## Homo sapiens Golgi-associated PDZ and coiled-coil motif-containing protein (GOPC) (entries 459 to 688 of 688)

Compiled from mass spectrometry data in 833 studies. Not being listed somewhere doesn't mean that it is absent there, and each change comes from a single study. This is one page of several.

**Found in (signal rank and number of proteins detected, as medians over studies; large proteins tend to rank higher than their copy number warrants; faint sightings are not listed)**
  A549 cells (Homo sapiens with Human adenovirus C serotype 5): rank 3300 of 5600 (1 study)
  brain endothelial cells: rank 4000 of 8500 (1 study)
  Panc 10.05 cells: rank 3200 of 5500 (1 study)
  nasal mucosa: rank 2800 of 4000 (1 study)
  AsPC-1 cells: rank 3600 of 6700 (1 study)
  AMO-1 cells: rank 3200 of 5300 (1 study)
  liver: rank 3100 of 5000 (6 studies, 2000 to 4700)
  RCC4 cells: rank 3500 of 6300 (1 study)
  mammary xenograft tumor (Homo sapiens with Mus musculus): rank 4000 of 8100 (1 study)
  lung microvascular endothelial cells: rank 3000 of 4600 (1 study)
  VCaP cells: rank 3500 of 6300 (2 studies, 3500 to 3600)
  kidney tubulointerstitium: rank 3700 of 6800 (1 study)
  right atrium: rank 3300 of 5200 (2 studies, 2900 to 3600)
  SH-SY5Y cells: rank 4100 of 8400 (9 studies, middle half 3400 to 4500)
  kidney tubules: rank 3200 of 5000 (1 study)
  SKM-1 cells: rank 3500 of 6000 (1 study)
  cerebral cortex: rank 3400 of 5500 (2 studies, 3200 to 3700)
  SW1463 cells: rank 4300 of 8600 (1 study)
  liver metastasis: rank 3900 of 7000 (1 study)
  monocyte-derived macrophages: rank 3600 of 5800 (4 studies, 3000 to 3900)
  skin: rank 3300 of 5000 (2 studies, 3200 to 3500)
  pancreas: rank 3700 of 6200 (3 studies, 1700 to 3700)
  JJN-3 cells: rank 4300 of 8400 (1 study)
  GP2d cells: rank 3700 of 6200 (1 study)
  cerebral organoids: rank 3700 of 6100 (5 studies, 530 to 5400)
  hippocampal graft (Homo sapiens with Mus musculus): rank 4100 of 7600 (1 study)
  interventricular septum: rank 3500 of 5400 (1 study)
  BE(2)-C cells: rank 4100 of 7400 (1 study)
  glioblastoma cells: rank 4100 of 7200 (3 studies, 1500 to 4400)
  enteroids: rank 3800 of 6300 (1 study)
  breast tumor: rank 3400 of 4900 (1 study)
  jejunal enteroids: rank 4000 of 6700 (1 study)
  leukemic stem/progenitor cells: rank 4300 of 7800 (1 study)
  peripheral blood leukemia cells: rank 3600 of 5600 (1 study)
  CD4+ T cells: rank 4300 of 7700 (2 studies, 3700 to 4900)
  iPSC-derived astrocytes (Homo sapiens with JC polyomavirus): rank 4200 of 7600 (1 study)
  pelvis bone marrow: rank 3600 of 5500 (1 study)
  H460 cells: rank 4000 of 6500 (1 study)
  pancreatic neuroendocrine neoplasm: rank 4200 of 7000 (1 study)
  iPSC-derived midbrain progenitor cells: rank 4100 of 6700 (1 study)
  skin tumor: rank 4100 of 6500 (1 study)
  prostate cancer organoids: rank 4300 of 7100 (1 study)
  mobilized peripheral blood CD34+ cells: rank 4800 of 8300 (1 study)
  myocardium: rank 4100 of 6000 (1 study)
  A673 cells: rank 4200 of 6300 (1 study)
  HUVEC-CS cells: rank 4100 of 5900 (1 study)
  brain: rank 4200 of 6300 (1 study)
  MAST109 cells: rank 5100 of 8700 (1 study)
  head and neck squamous cell carcinoma tumor: rank 5300 of 9200 (1 study)
  CD8+ CAR-T cells: rank 4400 of 6400 (1 study)
  Mast97 cells: rank 5300 of 8700 (1 study)
  KCNR cells: rank 6000 of 8700 (1 study)

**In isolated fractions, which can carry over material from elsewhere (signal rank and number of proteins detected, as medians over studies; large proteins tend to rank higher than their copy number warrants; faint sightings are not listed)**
  fibroblasts, cytosol: rank 560 of 6100 (1 study)
  fibroblasts, cytosol (Homo sapiens with Murine respirovirus): rank 670 of 5900 (1 study)
  16HBE14o- cells, microvesicles: rank 550 of 3800 (1 study)
  BLaER1 cells, chromatin: rank 780 of 4800 (1 study)
  brain, sarkosyl-insoluble fraction: rank 610 of 2500 (1 study)
  PC-3 cells, membranes: rank 840 of 4600 (1 study)
  16HBE14o- cells, microvesicles (Homo sapiens with Mycobacteroides abscessus): rank 880 of 4500 (1 study)
  H1299 cells, nuclear inclusions: rank 820 of 3300 (1 study)
  Huh7 cells, cytoplasm: rank 1300 of 5700 (1 study)
  engineered vascular tissue, ECM-enriched extract (guanidine): rank 1600 of 7800 (1 study)
  A549 cells, late endosomes (Homo sapiens with Influenza A virus): rank 1700 of 7200 (1 study)
  foreskin fibroblasts, cytoplasm: rank 1800 of 5900 (1 study)
  fibroblasts, organelles (Homo sapiens with Murine respirovirus): rank 1900 of 6700 (1 study)
  A549 cells, early endosomes (Homo sapiens with Influenza A virus): rank 2000 of 7400 (1 study)
  engineered vascular tissue, soluble extract: rank 2100 of 8100 (1 study)

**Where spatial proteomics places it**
  cytosol: U2OS cells, HEK293 cells, SGBS adipocytes, SGBS preadipocytes, A549 cells
  nucleosol (UniProt gives cytoplasm and Golgi): HCC827 cells, NCI-H322 cells

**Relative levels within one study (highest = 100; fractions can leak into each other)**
  pleura cancer cell lines 100, endometrium cancer cell lines 85, central nervous system cancer cell lines 79, prostate cancer cell lines 79, down to autonomic ganglia cancer cell lines 39
  BT-20 cells 100, SUM149PT cells 99, MDA-MB-157 cells 82, HCC1143 cells 76, down to T47D cells 58
  foreskin fibroblasts 100, induced pluripotent stem cells 36, embryoid bodies 32
  foreskin fibroblasts 100, embryoid bodies 43, embryonic stem cells 39
  foreskin fibroblasts 100, embryoid bodies 65, embryonic stem cells 47
  UT-7 cells 100, NB4 cells 59, ML-2 cells 54, HL-60 cells 51, down to MM1 cells 15
  SK-MEL-3 cells 100, RPMI-7951 cells 85, G-361 cells 77, SK-MEL-1 cells 52, down to SH-4 cells 35
  SU.86.86 cells 100, KYSE-270 cells 57, COR-L24 cells 50, TT cells 44
  iPSC-derived endothelial cells 100, HUVEC 49, induced pluripotent stem cells 32
  CAL-33 cells 100, HEK293T cells 87, Jurkat cells 84, SK-N-AS cells 41
  SNU-387 cells 100, SNU-182 cells 70, HepG2 cells 61, Huh7 cells 47, down to PH5CH hepatocytes 23
  LPS141 cells 100, MCF7 cells 78, NCI-H2030 cells 77, SK-MEL-2 cells 76, down to K562 cells 41
  PANC-1 cells 100, SW1990 cells 43, MIA PaCa-2 cells 36, HPAC cells 30, down to AsPC-1 cells 18
  HepG2 cells 100, GAMG cells 63, K562 cells 61, HEK293 cells 61, down to MCF7 cells 13
  SNU-387 cells 100, SNU-182 cells 70, HepG2 cells 61, Huh7 cells 47, down to PH5CH-LTm cells 12
  pancreatic stellate cells 100, PANC-1 and stellate cell co-culture 51, PANC-1 cells 42
  SK-OV-3 cells 100, ES-2 cells 77, KURAMOCHI cells 73, IGROV1 cells 50, down to OVSAHO cells 22
  fractions of neural stem cells: cytosol 100, whole 91, nucleus 43
  fractions of HEK293T cells: whole 100, microsomes 67, REEP5-positive ER membrane vesicles 45
  fractions of HEK293T cells: whole 100, microsomes 67, SEC61b-positive ER membrane vesicles 41

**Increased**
  human 1BR3-hTERT immortalized fibroblasts; 6 Gy irradiation (48 h) vs untreated, in PBRM1 knockout cells: 1.3x (n=2)
  human A375 melanoma cells; gemcitabine (20 nM, 24 h) vs untreated: 1.5x (n=3)
  human A549 lung carcinoma cells; PRDX6 knockdown vs control siRNA: 1.8x (n=3)
  human A549 lung carcinoma cells; PRDX6 knockdown vs control siRNA, both with 4 Gy ionizing radiation: 1.9x (n=3)
  human stem cell-derived lung alveolar type II epithelial cells; nsp15 K290A EndoU mutant vs wild-type SARS-CoV-2 (72 h): 1.9x (n=3)
  primary B cells isolated from human peripheral blood and cultured; EBV infection (2 days) vs uninfected: 1.5x (n=3)
  surgically resected breast tissue from patients with triple-negative breast cancer; triple-negative breast tumor vs matched adjacent non-tumor tissue: 1.6x (n=9)
  human BT-549 breast cancer cells vs human MCF-10A breast epithelial cells; BT-549 triple-negative breast cancer cells vs non-tumorigenic MCF-10A cells: 2.2x (n=9)
  10-week cortical organoids differentiated from human induced pluripotent stem cells vs human induced pluripotent stem cells (UCLiOO017-A-1 line); cortical organoids (IDMA medium) vs undifferentiated iPSCs: 1.9x (n=3)
  10-week cortical organoids differentiated from human induced pluripotent stem cells vs human induced pluripotent stem cells (UCLiOO017-A-1 line); cortical organoids (BrainPhys medium) vs undifferentiated iPSCs: 1.8x (n=3)
  human DLD-1 colorectal cancer cells; miR-497-5p mimic vs negative control mimic: 1.7x (n=3)
  embryoid bodies differentiated from human HS980 embryonic stem cells vs human HS980 embryonic stem cells; embryoid body differentiation vs undifferentiated stem cells: 1.4x (n=3)
  patient-derived GNS166 glioma stem cells cultured as adherent neural stem cell cultures; 5 µM FRB56 vs untreated: 1.6x (n=4)
  crude chromatin fraction of human HEK293 cells; heat shock vs control: 2x (n=3)
  crude chromatin fraction of human HEK293 cells; heat shock followed by recovery vs control: 2.4x (n=3)
  human HMC3 microglial cells; Torin2 (24 h) vs DMSO: 2.1x (n=3)
  human HT-1080 cells; PSTK knockout vs wild type, both treated with BSO: 1.7x (n=5)
  human hTERT RPE-1 retinal pigment epithelial cells; ionizing radiation-induced senescence vs proliferating cells: 2.1x (n=4)
  induced hepatocytes differentiated from human iPSCs in culture vs human induced pluripotent stem cells; induced hepatocytes vs iPSCs, both control: 1.5x (n=5)
  human hiPSC-derived Ngn2-induced neurons vs human hiPSCs; Ngn2-induced neurons (18 days) vs hiPSCs: 3.9x (n=2)
  H9 human embryonic stem cells differentiating into induced neurons by NGN2 induction; day 1 vs day 0 of neuronal differentiation: 1.7x (n=2)
  H9 human embryonic stem cells differentiating into induced neurons by NGN2 induction; day 2 vs day 0 of neuronal differentiation: 1.7x (n=2)
  H9 human embryonic stem cells differentiating into induced neurons by NGN2 induction; day 8 vs day 0 of neuronal differentiation: 1.5x (n=2)
  H9 human embryonic stem cells differentiating into induced neurons by NGN2 induction; day 10 vs day 0 of neuronal differentiation: 1.7x (n=2)
  H9 human embryonic stem cells differentiating into induced neurons by NGN2 induction; day 12 vs day 0 of neuronal differentiation: 1.8x (n=2)
  human iPSC-derived cells carrying doxycycline-inducible NGN2, cultured feeder-free; day 14 of neuronal induction vs undifferentiated iPSCs: 1.7x (n=3)
  human iPSC-derived endothelial cells vs human induced pluripotent stem cells; iPSC-derived endothelial cells (day 21) vs undifferentiated iPSCs: 3.3x (n=3)
  human induced pluripotent stem cells differentiated into keratinocytes in culture; day 17 of differentiation vs day 0: 2.2x (n=5)
  human KOLF2.1J iPSCs differentiated into neurons in culture; day 14 of neuronal differentiation vs undifferentiated iPSCs: 1.6x (n=5)
  human KOLF2.1J iPSCs differentiated into neurons in culture; day 21 of neuronal differentiation vs undifferentiated iPSCs: 1.7x (n=5)
  human KOLF2.1J iPSCs differentiated into neurons in culture; day 28 of neuronal differentiation vs undifferentiated iPSCs: 1.8x (n=5)
  human Ff-I01 iPSCs differentiated into hepatocyte-like cells in 2D culture; day 4 of differentiation vs day 0 iPSCs: 1.7x (n=2)
  human Ff-I01 iPSCs differentiated into hepatocyte-like cells in 2D culture; day 7 of differentiation vs day 0 iPSCs: 1.6x (n=3)
  human Ff-I01 iPSCs differentiated into hepatocyte-like cells in 2D culture; day 9 of differentiation vs day 0 iPSCs: 1.8x (n=3)
  human Ff-I01 iPSCs differentiated into hepatocyte-like cells in 2D culture; day 11 of differentiation vs day 0 iPSCs: 1.6x (n=3); this study has 3 more such comparisons
  lysosomes isolated by Lyso-IP from human K562 CRISPRi cells (total lysosomal extract); ATP6V1E1 knockdown vs non-targeting control: 2.4x (n=3)
  human KGN granulosa tumor cells; PUM2 siRNA vs non-targeting siRNA: 1.6x (n=3)
  IL-2 expanded human MAIT cells isolated from blood and cultured; stimulation (anti-CD3/CD28, IL-12, IL-18, 18 h) vs IL-2 only: 1.7x (n=4)
  human MCF10A cells; TGF-β1 (10 days) vs untreated: 1.5x (n=2)
  human MCF7 breast cancer cells; tamoxifen-resistant (TAMR) vs parental, both serum-starved and unstimulated: 1.5x (n=3)
  human pancreatic ductal adenocarcinoma cells; JWJ-01-306 (5 days) vs DMSO: 1.7x (n=3)
  human PC-3 prostate cancer cells; long-term zinc treatment vs untreated: 3.6x (n=3)
  human SUM159 breast cancer cells; MZ1-resistant vs parental: 1.6x (n=4)
  chromatin fraction of human U2OS cells; H2O2 (20 min) vs untreated: 6.5x (n=4)
  human WERI-RB1 retinoblastoma cells; etoposide-resistant WERI-ETOR vs parental WERI-RB1: 1.7x (n=5)
  human WI-38 fibroblast cells; aging vs control: 1.4x

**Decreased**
  human 22Rv1 prostate cancer cells vs human RWPE-1 benign prostate epithelial cells; 22Rv1 prostate cancer cells vs benign RWPE-1 cells, both in MEM: 1.9x (n=3)
  human A431 Sac1-degron cells; 5 µM cvxIAA (3 h) vs DMSO (3 h): 2.9x (n=3)
  primary human brain astrocytes cultured from healthy cortical tissue; SARS-CoV-2 infection vs mock: 1.7x (n=3)
  primary human brain astrocytes cultured from healthy cortical tissue; HIV-1 and SARS-CoV-2 co-infection vs mock: 1.7x (n=3)
  chromatin fraction of human BLaER1 cells; 24 h after induction vs uninduced, both DMSO vehicle: 1.5x (n=3)
  human cerebral organoids derived from stem cells; day 25 vs day 0 of differentiation: 1.8x (n=4)
  human cerebral organoids derived from stem cells; day 43 vs day 0 of differentiation: 1.7x (n=4)
  human cerebral organoids derived from stem cells; day 70 vs day 0 of differentiation: 1.4x (n=4)
  human cerebral organoids derived from stem cells; day 120 vs day 0 of differentiation: 1.4x (n=4)
  colorectal cancer patient-derived organoid cells expanded in culture; interferon gamma (600 ng/ml, 48 h) vs DMSO vehicle control: 1.5x (n=3)
  human neocortex-derived neuroepithelial stem cell cultures; 90 days of differentiation vs undifferentiated stem cells: 2.1x (n=3)
  adipocytes differentiated in culture from stromal vascular fraction cells of human subcutaneous adipose tissue; rosiglitazone vs solvent control: 1.6x (n=7)
  esophageal biopsies from humans; Barrett's esophagus vs normal esophagus: 2.2x (n=5)
  mitoplasts from human HEK293 cells; ATPAF1, ATPAF2 and FMC1 triple knockout vs wild type: 1.7x (n=2)
  FBXO31-knockout human HEK293T cells carrying Shield-1-inducible DD-FLAG-FBXO31; FBXO31 D334N vs wild-type FBXO31, both induced with Shield-1 for 12 h: 1.7x (n=3)
  hepatic progenitor cells (day 9 of differentiation) derived from human embryonic stem cells; HNF4A DNA-binding domain deletion vs wild type, at day 9: 1.9x (n=4)
  human induced pluripotent stem cells 201B7 vs human dermal fibroblasts HDF1388 in culture; iPSC 201B7 vs parental dermal fibroblasts: 2.6x (n=3)
  human NGN3-inducible iPSC-derived neurons (NGN3m line) differentiated in culture; day 5 vs day 3 of doxycycline-induced NGN3 differentiation: 1.5x (n=3)
  human K029A melanoma cells; pitavastatin (24 h) vs DMSO, in BRAF-inhibitor resistant cells: 1.3x (n=3)
  kidney organoids differentiated from human induced pluripotent stem cells; day 34 vs day 22 of differentiation: 1.5x (n=3)
  immortalized human KM155C25 skeletal muscle satellite cells; differentiation day 2 (48 h) vs proliferating myoblasts (day -1): 1.3x (n=3)
  RIPA-insoluble protein fraction of human liver tissue; severe alcohol-related hepatitis vs healthy liver: 1.8x (n=11)
  human MDA-MB-231 breast cancer cells; PLXNB2 siRNA knockdown vs control siRNA, both as clusters: 1.8x (n=3)
  human MM.1S multiple myeloma cells; E14 (1 µM, 18 h) vs DMSO: 1.9x (n=4)
  primary human myotubes differentiated in culture from skeletal muscle myoblasts in serum-free medium; IGF1 supplementation vs none, day 3 of differentiation: 1.6x (n=4)
  primary human myotubes differentiated in culture from skeletal muscle myoblasts in serum-free medium; IGF1 supplementation vs none, day 8 of differentiation: 1.8x (n=4)
  human OE33 oesophageal adenocarcinoma cells; radioresistant OE33R vs parental radiosensitive OE33P: 1.5x (n=4)
  human PC3 cells; compound T (48 h) vs DMSO: 1.8x (n=3)
  human ReNcell neural stem cells differentiated into neurons; day 3 vs day 0 of neuronal induction, 2D culture: 1.4x (n=2)
  human ReNcell neural stem cells differentiated into neurons; day 18 vs day 0 of neuronal induction, 3D culture: 1.4x (n=2)
  full-thickness skin biopsies from leg wounds of healthy older adults; 2 days after wounding vs 1 day after wounding: 1.7x (n=14)
  full-thickness skin biopsies from leg wounds of healthy older adults; 7 days after wounding vs 1 day after wounding: 1.4x (n=14)
  human SW1222 colorectal cancer cells; hypoxia vs normoxia, both at pH 6.4: 1.7x (n=3)
  human SW1222 colorectal cancer cells; acidic pH 6.4 vs pH 7.4, both in hypoxia: 1.5x (n=3)
  PMA-differentiated human THP-1 macrophages vs human THP-1 cells; PMA-differentiated M0 macrophages vs undifferentiated THP-1 monocytes: 1.7x (n=3)
  human U-2 OS osteosarcoma cells; CPSF6 knockdown vs non-silencing control, both at 37 °C: 1.6x (n=4)
  human U-2 OS osteosarcoma cells; CPSF6 knockdown vs non-silencing control, both at 39 °C: 1.5x (n=4)
  human U-2 OS osteosarcoma cells; 32 °C vs 37 °C in non-silencing control cells: 2.1x (n=4)
  primary human umbilical vein endothelial cells (HUVEC); 1 mM glyoxal (48 h) vs untreated: 2x (n=4)

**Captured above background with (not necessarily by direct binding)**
  anti-FLAG pull-downs from human 293GP cells; FLAG-RSK3 pull-down vs empty FLAG vector pull-down: 43x (n=3)
  streptavidin pull-downs of biotinylated proteins from CD9-knockout human A549 lung epithelial cells; CD9-TurboID vs cytosolic TurboID, 30 min biotin: 5.2x (n=3)
  streptavidin pull-downs of biotinylated proteins from CD9-knockout human A549 lung epithelial cells; CD9-TurboID vs cytosolic TurboID, 60 min biotin: 8.7x (n=3)
  streptavidin pull-downs of biotinylated proteins from CD9-knockout human A549 lung epithelial cells; CD9-TurboID vs cytosolic TurboID, 240 min biotin: 13x (n=3)
  streptavidin pull-downs of biotinylated proteins from human cells with doxycycline-inducible TurboID fusions; RAF1 catalytic domain-TurboID vs GFP-TurboID, both in full medium: 2.2x (n=3)
  streptavidin pull-downs of biotinylated proteins from human cells with doxycycline-inducible TurboID fusions; RAF1 catalytic domain-TurboID vs GFP-TurboID, both serum starved for 20 h: 2.7x (n=3)
  streptavidin pull-downs of biotinylated proteins from human cells with doxycycline-inducible TurboID fusions; RAF1 catalytic domain-TurboID vs GFP-TurboID, both amino acid starved for 30 min: 2.8x (n=3)
  streptavidin pull-downs of biotinylated proteins from human Flp-In T-REx 293 cells expressing FLAG-TurboID constructs; FLAG-TurboID-UPF1 vs FLAG-TurboID alone, in SMG7 knockout cells: quantified only in UPF1 SMG7 KO (n=3)
  BirA*-FLAG bait BioID streptavidin pull-downs from human Flp-In T-REx 293 cells; Kir2.1 Δ314-315 mutant BioID vs transmembrane control BioID: 3.2x (n=3)
  GFP-Trap pull-downs from human HEK-293 T-REx Flp-In cells; GFP-METTL9 pull-down vs GFP alone: 3.3x (n=3)
  streptavidin pull-downs of biotinylated proteins from human HEK293 cells; TurboID-CFTR WT pull-down vs non-transfected cells: quantified only in TurboID-CFTR WT (n=4)
  streptavidin pull-downs of APEX2-biotinylated proteins from human HEK293 Flp-In cells; DOR-APEX2 pull-down vs cytoplasmic GFP-APEX2 pull-down, both with non-targeting siRNA: 3.2x (n=3)
  streptavidin pull-downs of biotinylated proteins from human Flp-In T-REx 293 cells expressing TurboID fusions; TurboID-TMEM192 vs cytosolic TurboID-NES, both after starvation and replenishment: 83x (n=3)
  anti-FLAG pull-downs from human HEK293T cells; FLAG-GABARAPL1 pull-down vs control: quantified only in GABARAPL1 WT (n=2)
  anti-HA pull-downs from human HEK293T cells; HA-NS1 (F103/M106, G184) pull-down vs untransfected control: quantified only in NS1 FM/G (n=4)
  anti-EGFP pull-downs from human HEK293T cells; EGFP-SEPT6 with RID-CA pull-down vs empty vector control: quantified only in SEPT6 + RID-CA (n=3)
  anti-EGFP pull-downs from human HEK293T cells; EGFP-SEPT6 with RID-WT pull-down vs empty vector control: quantified only in SEPT6 + RID-WT (n=3)
  anti-EGFP pull-downs from human HEK293T cells; EGFP-SEPT6-4KR with RID-WT pull-down vs empty vector control: quantified only in SEPT6-4KR + RID-WT (n=3)
  anti-FLAG pull-downs from human HEK293T cells; FLAG-USP19 pull-down vs FLAG-MXRA8 pull-down: 110x (n=4)
  anti-HA pull-downs from FBXO31-knockout human HEK293T cells expressing HA-FBXO31(ΔF-box, D334N) vs FBXO31-knockout human HEK293T cells without HA-tagged bait, anti-HA pull-downs; HA-FBXO31(ΔF-box, D334N) pull-down vs no-bait control, untreated cells: quantified only in D334N IP (n=3)
  anti-FLAG pull-downs from human HEK293T cells; NUDT5-3xFlag pull-down vs untagged control pull-down: 5.3x (n=3, technical repeats)
  anti-FLAG pull-downs from human HEK293T cells; NUDT5 Y74F-3xFlag pull-down vs untagged control pull-down: 3.7x (n=3, technical repeats)
  streptavidin pull-downs from human HEK293 T-REx cells expressing BirA*-FLAG fusions, induced with tetracycline and treated with biotin; EPHA2-BirA*-FLAG BioID vs YFP-BirA*-FLAG control: 5.4x (n=3)
  streptavidin BioID pull-downs from human LX-2 hepatic stellate cells; BirA-TAZ pull-down vs BirA empty: quantified only in BirA-TAZ (n=3)
  streptavidin pull-downs of biotinylated proteins from human MRC-5/hTERT lung fibroblasts expressing TurboID fusions; IFNAR1-TurboID vs Lyn11-GFP-TurboID, no IFN-α2: 7.7x (n=2)
  streptavidin pull-downs of biotinylated proteins from human MRC-5/hTERT lung fibroblasts expressing TurboID fusions; IFNAR1-TurboID vs Lyn11-GFP-TurboID, both with IFN-α2 for 20 min: 7.8x (n=3)
  streptavidin pull-downs of biotinylated proteins from human MRC-5/hTERT lung fibroblasts expressing TurboID fusions; IFNAR1-TurboID vs Lyn11-GFP-TurboID, both with IFN-α2 for 60 min: 5x (n=3)
  neutravidin pull-downs of biotinylated proteins from human NB4 cells expressing BirA ligase; C/EBPα p42-BirA vs BirA alone: 7.1x (n=8)
  neutravidin pull-downs of biotinylated proteins from human NB4 cells expressing BirA ligase; C/EBPα p30-BirA vs BirA alone: 4.8x (n=4)
  streptavidin pull-downs from human cells with doxycycline-induced NRAS Q61R expression after 14 days of senescence induction; 673A-MA probe pull-down vs DMSO no-probe control: 7.1x (n=4)
  anti-FLAG pull-downs from human SW620 colon cancer cells; Flag-Tet2CD pull-down vs empty vector pull-down: quantified only in SW620 Tet2CD (n=3, technical repeats)
  streptavidin pull-downs of biotinylated proteins from human umbilical vein endothelial cells (HUVEC); Rab27a-APEX2 pull-down vs NES-APEX2 pull-down: 3.7x (n=3)
  streptavidin pull-downs of biotinylated proteins from human umbilical vein endothelial cells (HUVEC); Rab3b-APEX2 pull-down vs NES-APEX2 pull-down: 4x (n=3)

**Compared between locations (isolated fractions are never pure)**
  Homo sapiens; embryonal carcinoma cells vs foreskin fibroblasts: quantified only in EC cells (n=3)
  Homo sapiens; cultured fibroblasts vs cultured keratinocytes: 3.4x higher (n=5)
  Homo sapiens; fibroblasts vs iPSCs: 2.8x higher (n=3)
  Homo sapiens; foreskin fibroblasts vs H9 embryonic stem cells: 2.5x higher (n=3)
  Homo sapiens; foreskin fibroblasts vs HS980 embryonic stem cells: 2.1x higher (n=3)
  Homo sapiens foreskin fibroblasts; nuclear vs cytoplasmic fraction, mock-infected: 3.5x lower (n=3)
  human HEK293T cells expressing cleavable epitope-tagged REEP5; microsomes vs cell lysate: 1.5x lower (n=3)
  human HEK293T cells expressing cleavable epitope-tagged SEC61b; microsomes vs cell lysate: 1.5x lower (n=3)
  Homo sapiens; hepatic stellate cells vs hepatocytes: 8.9x higher (n=3)
  Homo sapiens; HepG2 cells vs PH5CH hepatocytes: 2.7x higher (n=3)
  Homo sapiens; HLE cells vs PH5CH hepatocytes: 1.5x higher (n=3)
  Homo sapiens; hiPS cells vs HEK293 cells, both carrying inducible KRAB-dCas9: 2.7x lower (n=3)
  extracellular vesicles from conditioned medium of human Jurkat cells; 100,000 g pellet vs 10,000 g pellet: 2.2x higher (n=3)
  Homo sapiens; KURAMOCHI vs OVSAHO cells: 2.8x higher (n=6)
  Homo sapiens; KURAMOCHI vs NIHOVCAR3 cells: 1.5x higher (n=6)
  Homo sapiens; KURAMOCHI vs CAOV3 cells: 2.2x higher (n=6)
  human neural stem cells; nucleus vs whole cell input: 2x lower (n=4)
  human neural stem cells; nucleus vs cytosol: 2.3x lower (n=4)
  Homo sapiens; stroma vs tumor epithelium: 1.8x higher (n=15)
  Homo sapiens; RKO cells vs iPSCs: 1.5x higher (n=3)
  Homo sapiens; SCC-25 cells vs HSC-6 cells: 2x higher (n=3)

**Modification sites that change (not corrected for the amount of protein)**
  S276 phosphorylation (Q9HD26): washed blood platelets from healthy adult volunteers; CRP-XL (10 µg/ml, 5 min) vs resting: 1.4x lower (n=5)
  S276 phosphorylation (Q9HD26): human PANC-1 pancreatic carcinoma cells; vvDD-IL2 vaccinia virus infection vs mock: 1.6x higher (n=4)